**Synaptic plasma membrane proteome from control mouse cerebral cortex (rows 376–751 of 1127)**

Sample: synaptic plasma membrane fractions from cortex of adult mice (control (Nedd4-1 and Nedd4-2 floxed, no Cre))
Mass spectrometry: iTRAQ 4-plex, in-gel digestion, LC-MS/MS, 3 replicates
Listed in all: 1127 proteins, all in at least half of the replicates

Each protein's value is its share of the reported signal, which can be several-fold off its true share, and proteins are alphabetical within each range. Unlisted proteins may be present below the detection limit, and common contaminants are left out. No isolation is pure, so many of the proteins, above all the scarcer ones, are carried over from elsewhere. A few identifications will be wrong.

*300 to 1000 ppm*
gene	protein_name
2310061I04Rik	RIKEN cDNA 2310061I04 gene
Acadl	Long-chain specific acyl-CoA dehydrogenase, mitochondrial
Acot13	Acyl-coenzyme A thioesterase 13
Acsbg1	Long-chain-fatty-acid--CoA ligase ACSBG1
Acsf2	Medium-chain acyl-CoA ligase ACSF2, mitochondrial
Actn2	Alpha-actinin-2
Adam22	Disintegrin and metalloproteinase domain-containing protein 22
Afg3l2	Mitochondrial inner membrane m-AAA protease component AFG3L2
Agk	Acylglycerol kinase, mitochondrial
Aifm1	Apoptosis-inducing factor 1, mitochondrial
Ak4	Adenylate kinase 4, mitochondrial
Akap5	A-kinase anchor protein 5
Alcam	CD166 antigen
Aldh1b1	Aldehyde dehydrogenase X, mitochondrial
Aldh1l1	Cytosolic 10-formyltetrahydrofolate dehydrogenase
Aldh4a1	Delta-1-pyrroline-5-carboxylate dehydrogenase, mitochondrial
Ank3	Ankyrin-3
Anks1b	Ankyrin repeat and sterile alpha motif domain-containing protein 1B
Anxa5	Annexin A5
Ap1b1	AP-1 complex subunit beta-1
Apoo	MICOS complex subunit Mic26
Arfgap1	ADP-ribosylation factor GTPase-activating protein 1
Arl6ip1	ADP-ribosylation factor-like protein 6-interacting protein 1
Arl6ip5	PRA1 family protein 3
Arpc5	Actin-related protein 2/3 complex subunit 5
Arpc5l	Actin-related protein 2/3 complex subunit 5-like protein
Asrgl1	Isoaspartyl peptidase/L-asparaginase
Atp5f1d	ATP synthase F(1) complex subunit delta, mitochondrial
Atp5f1e	ATP synthase F(1) complex subunit epsilon, mitochondrial
Atp5mf	ATP synthase F(0) complex subunit f, mitochondrial
Atp5mk	ATP synthase F(0) complex subunit k, mitochondrial
Atp6v1c1	V-type proton ATPase subunit C 1
Bsg	Basigin
Ca2	Carbonic anhydrase 2
Cacnb4/Cacnb1	Voltage-dependent L-type calcium channel subunit beta-4
Cadm3	Cell adhesion molecule 3
Capzb	F-actin-capping protein subunit beta
Cask	Peripheral plasma membrane protein CASK
Caskin1	Caskin-1
Cct8	T-complex protein 1 subunit theta
Cd47	Leukocyte surface antigen CD47
Cltb	Clathrin light chain B
Cotl1	Coactosin-like protein
Cox7a2l	Cytochrome c oxidase subunit 7A2-like, mitochondrial
Cox7c	Cytochrome c oxidase subunit 7C, mitochondrial
Cspg5	Chondroitin sulfate proteoglycan 5
Cst3	Cystatin-C
Ctnnd2	Catenin delta-2
Cuedc1	CUE domain-containing protein 1
Cyrib	CYFIP-related Rac1 interactor B
Dlg1	Disks large homolog 1
Dlg3	Disks large homolog 3
Dnajc11	DnaJ homolog subfamily C member 11
Dnajc5	DnaJ homolog subfamily C member 5
Dpysl3	Dihydropyrimidinase-related protein 3
Dynll2	Dynein light chain 2, cytoplasmic
Eef1a1	Elongation factor 1-alpha 1
Eef2	Elongation factor 2
Etfa	Electron transfer flavoprotein subunit alpha, mitochondrial
Etfdh	Electron transfer flavoprotein-ubiquinone oxidoreductase, mitochondrial
Fabp3	Fatty acid-binding protein, heart
Fabp5	Fatty acid-binding protein 5
Fam162a	Protein FAM162A
Fasn	Fatty acid synthase
Fis1	Mitochondrial fission 1 protein
Flot1	Flotillin-1
Flot2	Flotillin-2
Fscn1	Fascin
Fundc2	FUN14 domain-containing protein 2
Fxyd6	FXYD domain-containing ion transport regulator 6
Gabbr2	Gamma-aminobutyric acid type B receptor subunit 2
Gdap1	Ganglioside-induced differentiation-associated protein 1
Gdi1	Rab GDP dissociation inhibitor alpha
Gk	Glycerol kinase
Glo1	Lactoylglutathione lyase
Glrx5	Glutaredoxin-related protein 5, mitochondrial
Gna11	Guanine nucleotide-binding protein subunit alpha-11
Gnai1	Guanine nucleotide-binding protein G(i) subunit alpha-1
Gnb2	Guanine nucleotide-binding protein G(I)/G(S)/G(T) subunit beta-2
Gng12	Guanine nucleotide-binding protein G(I)/G(S)/G(O) subunit gamma-12
Got1	Aspartate aminotransferase, cytoplasmic
Gria1	Glutamate receptor 1
Grin2b	Glutamate receptor ionotropic, NMDA 2B
Grm3	Metabotropic glutamate receptor 3
Hbb-b1	
Hebp1	Heme-binding protein 1
Hepacam	Hepatic and glial cell adhesion molecule
Hibch	3-hydroxyisobutyryl-CoA hydrolase, mitochondrial
Hint2	Adenosine 5'-monophosphoramidase HINT2
Hmgcl	Hydroxymethylglutaryl-CoA lyase, mitochondrial
Homer1	Homer protein homolog 1
Hpn	Serine protease hepsin
Hras	GTPase HRas
Hsd17b10	3-hydroxyacyl-CoA dehydrogenase type-2
Hspa12a	Heat shock 70 kDa protein 12A
Hspa4	Heat shock 70 kDa protein 4
Iars2	Isoleucine--tRNA ligase, mitochondrial
Igsf8	Immunoglobulin superfamily member 8
Isca2	Iron-sulfur cluster assembly 2 homolog, mitochondrial
Jup	Junction plakoglobin
Kcnab2	Voltage-gated potassium channel subunit beta-2
Kctd16	BTB/POZ domain-containing protein KCTD16
Kif2a	Kinesin-like protein KIF2A
Lap3	Cytosol aminopeptidase
Ldha	L-lactate dehydrogenase A chain
Lingo1	Leucine-rich repeat and immunoglobulin-like domain-containing nogo receptor-interacting protein 1
Lonp1	Lon protease homolog, mitochondrial
Maob	Amine oxidase [flavin-containing] B
Map1lc3a	Microtubule-associated protein 1 light chain 3 alpha
Marcks	Myristoylated alanine-rich C-kinase substrate
Mccc2	Methylcrotonoyl-CoA carboxylase beta chain, mitochondrial
Mcu	Calcium uniporter protein, mitochondrial
Me3	NADP-dependent malic enzyme, mitochondrial
Mfn2	Mitofusin-2
Mgst3	Glutathione S-transferase 3, mitochondrial
Mog	Myelin-oligodendrocyte glycoprotein
Mpc1	Mitochondrial pyruvate carrier 1
Mpst	3-mercaptopyruvate sulfurtransferase
Mtarc2	Mitochondrial amidoxime reducing component 2
Mtnd5	NADH-ubiquinone oxidoreductase chain 5
Mtx1	Metaxin-1
Napa	Alpha-soluble NSF attachment protein
Napg	Gamma-soluble NSF attachment protein
Ndufab1	Acyl carrier protein, mitochondrial
Ndufb11	NADH dehydrogenase [ubiquinone] 1 beta subcomplex subunit 11, mitochondrial
Ndufb3	NADH dehydrogenase [ubiquinone] 1 beta subcomplex subunit 3
Ndufb6	NADH dehydrogenase [ubiquinone] 1 beta subcomplex subunit 6
Ndufb8	NADH dehydrogenase [ubiquinone] 1 beta subcomplex subunit 8, mitochondrial
Ndufs5	NADH dehydrogenase [ubiquinone] iron-sulfur protein 5
Necap1	Adaptin ear-binding coat-associated protein 1
Nfu1	NFU1 iron-sulfur cluster scaffold homolog, mitochondrial
Nherf1	Na(+)/H(+) exchange regulatory cofactor NHE-RF1
Nipsnap1	Protein NipSnap homolog 1
Nipsnap2	Protein NipSnap homolog 2
Nlgn2	Neuroligin-2
Nlgn3	Neuroligin-3
Nrcam	Neuronal cell adhesion molecule
Nrxn1	Neurexin-1
Nt5dc3	5'-nucleotidase domain-containing protein 3
Oat	Ornithine aminotransferase, mitochondrial
Ociad2	OCIA domain-containing protein 2
Opa3	Optic atrophy 3 protein homolog
P18524	Ig heavy chain V region RF
Pam16	Mitochondrial import inner membrane translocase subunit TIM16
Pcca	Propionyl-CoA carboxylase alpha chain, mitochondrial
Pcdh1	Protocadherin 1
Pebp1	Phosphatidylethanolamine-binding protein 1
Pfn2	Profilin-2
Pgam5	Serine/threonine-protein phosphatase PGAM5, mitochondrial
Phgdh	D-3-phosphoglycerate dehydrogenase
Pi4ka	Phosphatidylinositol 4-kinase alpha
Pla2g6	85/88 kDa calcium-independent phospholipase A2
Plcb1	1-phosphatidylinositol 4,5-bisphosphate phosphodiesterase beta-1
Ppib	Peptidyl-prolyl cis-trans isomerase B
Ppp1ca	Serine/threonine-protein phosphatase PP1-alpha catalytic subunit
Ppp1r9b	Neurabin-2
Ppp2ca	Serine/threonine-protein phosphatase 2A catalytic subunit alpha isoform
Ppp3r1	Calcineurin subunit B type 1
Praf2	PRA1 family protein 2
Prdx2	Peroxiredoxin-2
Prdx3	Thioredoxin-dependent peroxide reductase, mitochondrial
Prkaca	cAMP-dependent protein kinase catalytic subunit alpha
Psd3	PH and SEC7 domain-containing protein 3
Purb	Transcriptional regulator protein Pur-beta
Rab18	Ras-related protein Rab-18
Rab1b	Ras-related protein Rab-1B
Rab35	Ras-related protein Rab-35
Rab3c	Ras-related protein Rab-3C
Rap1b	Ras-related protein Rap-1b
Rida	2-iminobutanoate/2-iminopropanoate deaminase
Rims1	Regulating synaptic membrane exocytosis protein 1
Ripor3	RIPOR family member 3
Rplp0	Large ribosomal subunit protein uL10
Rpn1	Dolichyl-diphosphooligosaccharide--protein glycosyltransferase subunit 1
Rps13	Small ribosomal subunit protein uS15
Rps18	Small ribosomal subunit protein uS13
Rps19	Small ribosomal subunit protein eS19
S100a13	Protein S100-A13
Scamp5	Secretory carrier-associated membrane protein 5
Scn2b	Sodium channel regulatory subunit beta-2
Scp2	Sterol carrier protein 2
Septin11	Septin-11
Septin6	Septin-6
Septin8	Septin-8
Septin9	Septin-9
Sirt2	NAD-dependent protein deacetylase sirtuin-2
Slc1a4	Neutral amino acid transporter A
Slc25a1	Tricarboxylate transport protein, mitochondrial
Slc25a11	Mitochondrial 2-oxoglutarate/malate carrier protein
Slc25a18	Mitochondrial glutamate carrier 2
Slc25a23	Mitochondrial adenyl nucleotide antiporter SLC25A23
Slc4a10	Sodium-driven chloride bicarbonate exchanger
Slc6a1	Sodium- and chloride-dependent GABA transporter 1
Slc6a17	Sodium-dependent neutral amino acid transporter SLC6A17
Slc8a1	Sodium/calcium exchanger 1
Slc8a2	Sodium/calcium exchanger 2
Snca	Alpha-synuclein
Sod1	Superoxide dismutase [Cu-Zn]
Src	Proto-oncogene tyrosine-protein kinase Src
Synj1	Synaptojanin-1
Synj2bp	Synaptojanin-2-binding protein
Them4	Acyl-coenzyme A thioesterase THEM4
Timm50	Mitochondrial import inner membrane translocase subunit TIM50
Timm9	Mitochondrial import inner membrane translocase subunit Tim9
Tkt	Transketolase
Tmem186	Transmembrane protein 186
Tmem65	Transmembrane protein 65
Tnr	Tenascin-R
Tomm20	Mitochondrial import receptor subunit TOM20 homolog
Tomm22	Mitochondrial import receptor subunit TOM22 homolog
Tppp	Tubulin polymerization-promoting protein
Ttyh1	Protein tweety homolog 1
Tubb3	Tubulin beta-3 chain
Ube2n	Ubiquitin-conjugating enzyme E2 N
Ube2v1	Ubiquitin-conjugating enzyme E2 variant 1
Uqcc2	Ubiquinol-cytochrome c reductase complex assembly factor 2
Uqcrh	Cytochrome b-c1 complex subunit 6, mitochondrial
Vcp	Transitional endoplasmic reticulum ATPase
Wasf1	Actin-binding protein WASF1
Wdr1	WD repeat-containing protein 1
Ykt6	Synaptobrevin homolog YKT6
Ywhab	14-3-3 protein beta/alpha
Ywhah	14-3-3 protein eta

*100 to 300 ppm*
gene	protein
Aak1	AP2-associated protein kinase 1
Acaa2	3-ketoacyl-CoA thiolase, mitochondrial
Acot9/Acot10	Acyl-coenzyme A thioesterase 9, mitochondrial
Acsl1	Long-chain-fatty-acid--CoA ligase 1
Add3	Gamma-adducin
Akap7	A-kinase anchor protein 7 isoform gamma
Aldh7a1	Alpha-aminoadipic semialdehyde dehydrogenase
Anxa7	Annexin A7
Arhgdia	Rho GDP-dissociation inhibitor 1
Arl8b	ADP-ribosylation factor-like protein 8B
Arpc2	Actin-related protein 2/3 complex subunit 2
Atp6ap1	V-type proton ATPase subunit S1
Atp6v0c	V-type proton ATPase 16 kDa proteolipid subunit c
Bcl2l13	Bcl-2-like protein 13
Bphl	Serine hydrolase BPHL
Brk1	Protein BRICK1
Cacng8	Voltage-dependent calcium channel gamma-8 subunit
Cadm4	Cell adhesion molecule 4
Cadps	Calcium-dependent secretion activator 1
Camk2g	Calcium/calmodulin-dependent protein kinase type II subunit gamma
Cct3	T-complex protein 1 subunit gamma
Cct4	T-complex protein 1 subunit delta
Cd9	CD9 antigen
Cdh13	Cadherin-13
Cdh2	Cadherin-2
Cep290/Kmt2d	Centrosomal protein of 290 kDa
Chchd4	Mitochondrial intermembrane space import and assembly protein 40
Cldn11	Claudin-11
Cmtm4	CKLF-like MARVEL transmembrane domain-containing protein 4
Cnih2	Protein cornichon homolog 2
Cnrip1	CB1 cannabinoid receptor-interacting protein 1
Coq9	Ubiquinone biosynthesis protein COQ9, mitochondrial
Coro1a	Coronin-1A
Coro2b	Coronin-2B
Cplx2	Complexin-2
Cyb5r3	NADH-cytochrome b5 reductase 3
Dad1	Dolichyl-diphosphooligosaccharide--protein glycosyltransferase subunit DAD1
Dbn1	Drebrin
Diras2	GTP-binding protein Di-Ras2
Dmxl2	DmX-like protein 2
Dnm2	Dynamin-2
Dstn	Destrin
Efhd2	EF-hand domain-containing protein D2
Eif5a	Eukaryotic translation initiation factor 5A-1
Elob	Elongin-B
Eno2	Gamma-enolase
Fam210a	Protein FAM210A
Gabarapl2	Gamma-aminobutyric acid receptor-associated protein-like 2
Gabrb3	Gamma-aminobutyric acid receptor subunit beta-3
Gnas	Guanine nucleotide-binding protein G(s) subunit alpha isoforms XLas
Gnb5	Guanine nucleotide-binding protein subunit beta-5
Gng2	Guanine nucleotide-binding protein G(I)/G(S)/G(O) subunit gamma-2
Gng3	Guanine nucleotide-binding protein G(I)/G(S)/G(O) subunit gamma-3
Gpd1l	Glycerol-3-phosphate dehydrogenase 1-like protein
Gphn	Gephyrin
Gpx4	Phospholipid hydroperoxide glutathione peroxidase GPX4
Grm2	Metabotropic glutamate receptor 2
Gstp1/Gstp2	Glutathione S-transferase P 1
H4c1	Histone H4
Hadh	Hydroxyacyl-coenzyme A dehydrogenase, mitochondrial
Hsp90aa1	Heat shock protein HSP 90-alpha
Hspa2	Heat shock-related 70 kDa protein 2
Kcna2/Kcna3	Potassium voltage-gated channel subfamily A member 2
Kras	GTPase KRas
Lasp1	LIM and SH3 domain protein 1
Lin7b	Protein lin-7 homolog B
Lrrc4b	Leucine-rich repeat-containing protein 4B
Lrrc7	Leucine-rich repeat-containing protein 7
Marcksl1	MARCKS-related protein
Mecr	Enoyl-[acyl-carrier-protein] reductase, mitochondrial
Micos13	MICOS complex subunit MIC13
Mras	Ras-related protein M-Ras
Mtch1	Mitochondrial carrier homolog 1
Mtfp1	Mitochondrial fission process protein 1
Mtnd1	NADH-ubiquinone oxidoreductase chain 1
Mtnd4	NADH-ubiquinone oxidoreductase chain 4
Myh14	Myosin-14
Myl12b/Myl9	Myosin regulatory light chain 12B
Myo16	Unconventional myosin-XVI
Ndrg2	Protein NDRG2
Ndufaf3	NADH dehydrogenase [ubiquinone] 1 alpha subcomplex assembly factor 3
Ndufaf4	NADH dehydrogenase [ubiquinone] 1 alpha subcomplex assembly factor 4
Nefh	Neurofilament heavy polypeptide
Nipsnap3b	Protein NipSnap homolog 3B
Nnt	NAD(P) transhydrogenase, mitochondrial
Nptx1	Neuronal pentraxin-1
Nptxr	Neuronal pentraxin receptor
Nrn1	Neuritin
Ntrk2	BDNF/NT-3 growth factors receptor
Olfm1	Noelin
Pals2	Protein PALS2
Park7	Parkinson disease protein 7 homolog
Pcmt1	Protein-L-isoaspartate(D-aspartate) O-methyltransferase
Pdk1	[Pyruvate dehydrogenase (acetyl-transferring)] kinase isozyme 1, mitochondrial
Pea15	Astrocytic phosphoprotein PEA-15
Pgam1	Phosphoglycerate mutase 1
Phf24	PHD finger protein 24
Plxna1	Plexin-A1
Prkar1b	cAMP-dependent protein kinase type I-beta regulatory subunit
Prkar2a	cAMP-dependent protein kinase type II-alpha regulatory subunit
Prnp	Major prion protein
Rab39b	Ras-related protein Rab-39B
Rab3b	Ras-related protein Rab-3B
Rab5b	Ras-related protein Rab-5B
Rab6a	Ras-related protein Rab-6A
Rap2a/Rap2c	Ras-related protein Rap-2a
Rgs7	Regulator of G-protein signaling 7
Rheb	GTP-binding protein Rheb
Rhot1	Mitochondrial Rho GTPase 1
Rmdn3	Regulator of microtubule dynamics protein 3
Rp2	Protein XRP2
Rph3a	Rabphilin-3A
Rpl12	Large ribosomal subunit protein uL11
Rpl22	Large ribosomal subunit protein eL22
Rpl30	Large ribosomal subunit protein eL30
Rpl35a	Large ribosomal subunit protein eL33
Rps14	Small ribosomal subunit protein uS11
Rps15a	Small ribosomal subunit protein uS8
Rps21	Small ribosomal subunit protein eS21
Rps3	Small ribosomal subunit protein uS3
Rras2	Ras-related protein R-Ras2
Sbf1	Myotubularin-related protein 5
Scai	Protein SCAI
Scamp1	Secretory carrier-associated membrane protein 1
Sccpdh	Saccharopine dehydrogenase-like oxidoreductase
Sdhd	Succinate dehydrogenase [ubiquinone] cytochrome b small subunit, mitochondrial
Sdr39u1	Epimerase family protein SDR39U1
Sec22b	Vesicle-trafficking protein SEC22b
Sfn	14-3-3 protein sigma
Sh3bgrl3	SH3 domain-binding glutamic acid-rich-like protein 3
Sh3gl2	Endophilin-A1
Shisa7	Protein shisa-7
Skp1	S-phase kinase-associated protein 1
Slc2a1	Solute carrier family 2, facilitated glucose transporter member 1
Slc30a3	Probable proton-coupled zinc antiporter SLC30A3
Slc38a3	Sodium-coupled neutral amino acid transporter 3
Slc7a8	Large neutral amino acids transporter small subunit 2
Slirp	SRA stem-loop-interacting RNA-binding protein, mitochondrial
Smpd3	Sphingomyelin phosphodiesterase 3
Stmn1	Stathmin
Stoml2	Stomatin-like protein 2, mitochondrial
Stum	Protein stum homolog
Timm10	Mitochondrial import inner membrane translocase subunit Tim10
Tmed10	Transmembrane emp24 domain-containing protein 10
Tmem11	Transmembrane protein 11, mitochondrial
Tmem126a	Transmembrane protein 126A
Tmx2	Thioredoxin-related transmembrane protein 2
Tomm40	Mitochondrial import receptor subunit TOM40 homolog
Trappc3	Trafficking protein particle complex subunit 3
Tuba4a	Tubulin alpha-4A chain
Tubb5	Tubulin beta-5 chain
Uba1	Ubiquitin-like modifier-activating enzyme 1
Uqcr10	Cytochrome b-c1 complex subunit 9